== Schizosaccharomyces pombe ftp105 (Ubp5-interacting protein ftp105) ==

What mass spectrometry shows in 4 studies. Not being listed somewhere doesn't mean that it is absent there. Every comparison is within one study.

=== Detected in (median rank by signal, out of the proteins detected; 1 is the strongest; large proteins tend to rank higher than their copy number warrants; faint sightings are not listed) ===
cultured cells; no. 1600 of 3000 (2 studies, 1300 to 2000)

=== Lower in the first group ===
phosphate-free medium for 24 h vs before starvation, in Schizosaccharomyces pombe whole-cell lysates: 1.5x
phosphate starvation for 12 h vs phosphate-replete medium, in culture medium of Schizosaccharomyces pombe cells grown in defined synthetic medium for 12 h: 1.6x (n=3)